Title: SUCLG1 Succinate--CoA ligase in Cavia porcellus

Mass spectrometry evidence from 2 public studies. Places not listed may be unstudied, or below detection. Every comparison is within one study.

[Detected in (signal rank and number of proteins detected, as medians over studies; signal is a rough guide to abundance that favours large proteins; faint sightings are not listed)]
  retina	#690 of 6600 (1 study)
  cochlea	#420 of 1300 (1 study)
  choroid	#1200 of 6700 (1 study)
  sclera	#1700 of 6100 (1 study)